## Effect of anisomycin on the wild-type TTP-APEX2 proximity proteome in human HEK293T cells

Tristetraprolin (TTP, ZFP36) is an mRNA-destabilising protein that recruits the CCR4-NOT deadenylase and decapping factors to AU-rich mRNAs. HEK293T cells expressing doxycycline-induced TTP-APEX2 were treated with or without anisomycin, a translation elongation inhibitor that also strongly activates stress kinases such as p38 MAPK, which phosphorylates TTP via MK2. Biotinylated neighbours were captured with streptavidin.

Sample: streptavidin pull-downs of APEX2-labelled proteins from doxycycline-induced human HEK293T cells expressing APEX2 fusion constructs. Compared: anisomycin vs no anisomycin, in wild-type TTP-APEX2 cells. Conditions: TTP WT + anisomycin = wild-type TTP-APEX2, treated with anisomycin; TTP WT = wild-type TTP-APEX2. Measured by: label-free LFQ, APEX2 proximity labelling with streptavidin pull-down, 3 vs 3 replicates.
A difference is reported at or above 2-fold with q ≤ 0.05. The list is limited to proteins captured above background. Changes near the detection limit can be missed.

Of 2338 proteins compared, 1 was higher and 65 lower in “TTP WT + anisomycin” than in “TTP WT”.

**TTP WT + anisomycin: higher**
Copper-transporting ATPase 1 (ATP7A): 2-fold.

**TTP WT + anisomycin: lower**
RNA-binding motif, single-stranded-interacting protein 1 (RBMS1): 23-fold; CCR4-NOT transcription complex subunit 2 (CNOT2): 15-fold; RNA-binding protein Musashi homolog 1 (MSI1): 11-fold; Pumilio homolog 2 (PUM2): 11-fold; Helicase MOV-10 (MOV10): 11-fold; Protein LSM14 homolog B (LSM14B): 10-fold; E3 ubiquitin-protein ligase DZIP3 (DZIP3): 8.5-fold; Protein argonaute-2 (AGO2): 6.1-fold; Protein LSM14 homolog A (LSM14A): 5.7-fold.
Eukaryotic translation initiation factor 4E transporter (EIF4ENIF1): 5.6-fold; CCR4-NOT transcription complex subunit 3 (CNOT3): 5.6-fold; Probable helicase with zinc finger domain (HELZ): 5.4-fold; Far upstream element-binding protein 3 (FUBP3): 5.2-fold; CCR4-NOT transcription complex subunit 9 (CNOT9): 4.8-fold; Nucleolysin TIAR (TIAL1): 4.7-fold; CCR4-NOT transcription complex subunit 4 (CNOT4): 4.5-fold; RNA-binding protein Musashi homolog 2 (MSI2): 4.4-fold; m7GpppN-mRNA hydrolase (DCP2): 4.4-fold.
CCR4-NOT transcription complex subunit 1 (CNOT1): 4.3-fold; Protein PAT1 homolog 1 (PATL1): 4-fold; RNA-binding protein 38 (RBM38/RBM24): 3.9-fold; Nonsense-mediated mRNA decay factor SMG7 (SMG7): 3.9-fold; Trinucleotide repeat-containing gene 6A protein (TNRC6A): 3.9-fold; Enhancer of mRNA-decapping protein 4 (EDC4): 3.8-fold; Enhancer of mRNA-decapping protein 3 (EDC3): 3.8-fold; mRNA-decapping enzyme 1B (DCP1B): 3.7-fold; Pumilio homolog 1 (PUM1): 3.7-fold.
Insulin-like growth factor 2 mRNA-binding protein 2 (IGF2BP2): 3.6-fold; mRNA-decapping enzyme 1A (DCP1A): 3.6-fold; MAPK regulated corepressor interacting protein 2 (MCRIP2): 3.6-fold; DNA topoisomerase 3-beta-1 (TOP3B): 3.5-fold; Probable ATP-dependent RNA helicase DDX6 (DDX6): 3.4-fold; YTH domain-containing family protein 2 (YTHDF2): 3.4-fold; GRB10-interacting GYF protein 2 (GIGYF2): 3.4-fold; Vasculin (GPBP1): 3.4-fold; Protein CASC3 (CASC3): 3.3-fold.
YTH domain-containing family protein 3 (YTHDF3): 3.3-fold; Trinucleotide repeat-containing gene 6C protein (TNRC6C): 3.3-fold; CUGBP Elav-like family member 1 (CELF1): 3.2-fold; Roquin-1 (RC3H1): 3.2-fold; Polyadenylate-binding protein 1 (PABPC1/PABPC3): 3.2-fold; Roquin-2 (RC3H2): 2.9-fold; Ubiquitin-associated protein 2-like (UBAP2L): 2.7-fold; 5'-3' exoribonuclease 1 (XRN1): 2.7-fold; E3 ubiquitin-protein ligase makorin-2 (MKRN2): 2.7-fold.
R3H domain-containing protein 1 (R3HDM1): 2.6-fold; Vacuolar protein sorting-associated protein 37C (VPS37C): 2.6-fold; YTH domain-containing family protein 1 (YTHDF1): 2.6-fold; Polyadenylate-binding protein 4 (PABPC4): 2.5-fold; Ataxin-2 (ATXN2): 2.5-fold; Protein FAM98A (FAM98A): 2.5-fold; Cold shock domain-containing protein E1 (CSDE1): 2.3-fold; CCR4-NOT transcription complex subunit 10 (CNOT10): 2.3-fold; Cell division cycle protein 23 homolog (CDC23): 2.3-fold.
FMR1-interacting protein NUFIP2 (NUFIP2): 2.3-fold; Ataxin-2-like protein (ATXN2L): 2.3-fold; R3H domain-containing protein 2 (R3HDM2): 2.2-fold; Thyroid receptor-interacting protein 6 (TRIP6): 2.1-fold; Caprin-1 (CAPRIN1): 2.1-fold; Meiosis regulator and mRNA stability factor 1 (MARF1): 2.1-fold; Protein Smaug homolog 2 (SAMD4B): 2.1-fold; Paxillin (PXN): 2.1-fold; Heterogeneous nuclear ribonucleoprotein Q (SYNCRIP): 2.1-fold.
Y-box-binding protein 1 (YBX1): 2-fold; Trinucleotide repeat-containing gene 6B protein (TNRC6B): 2-fold.

Anisomycin reduces TTP proximity to CCR4-NOT subunits, decapping factors (DCP1A, DCP1B, DCP2, EDC3, EDC4), P-body proteins such as LSM14A/B and PATL1, and the miRNA effectors AGO2 and TNRC6A. Translation arrest also disperses P-bodies, and anisomycin activates stress signalling, so the effect cannot be attributed to a single mechanism.